Zea mays ATP synthase subunit alpha, chloroplastic (atpA) [P05022]

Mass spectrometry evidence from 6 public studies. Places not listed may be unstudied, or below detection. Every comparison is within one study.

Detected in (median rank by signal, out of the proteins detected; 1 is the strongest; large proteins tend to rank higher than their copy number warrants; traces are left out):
- leaf: #7 of 1400 (2 studies, 5 to 9)
- leaf (Zea mays with Bipolaris maydis): #78 of 680 (1 study)
- embryo: #310 of 1700 (1 study)
- callus: #300 of 1400 (1 study)

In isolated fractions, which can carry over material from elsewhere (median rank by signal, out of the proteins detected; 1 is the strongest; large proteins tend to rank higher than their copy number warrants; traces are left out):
- leaf, depleted of abundant proteins: #13 of 2100 (1 study)

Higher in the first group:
- mature zygotic embryos of maize Tuxpeño VS-535 vs immature zygotic embryos of maize Tuxpeño VS-535; mature embryo vs immature embryo: 1.6x (n=3)

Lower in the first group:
- callus induced in culture from mature zygotic embryos of maize Tuxpeño VS-535 vs mature zygotic embryos of maize Tuxpeño VS-535; callus induced from mature embryo (one month) vs mature embryo: 3.8x (n=3)
- RuBisCO-depleted leaf extracts of maize inbred B73; drought (10 days) vs well-watered, in inbred B73: 2.2x (n=3)
- leaves of popcorn maize seedlings of the osmotic-tolerant inbred line 1824-2; PEG osmotic stress vs control in tolerant line: 5.8x (n=3)
- leaves of popcorn maize seedlings of the osmotic-sensitive inbred line 1877-3; PEG osmotic stress vs control in sensitive line: 13x (n=3)

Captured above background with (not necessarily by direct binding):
- anti-GFP pull-downs from chloroplasts isolated from maize anthers; GFP-ZmENR1 pull-down vs wild-type control pull-down: 3x (n=3)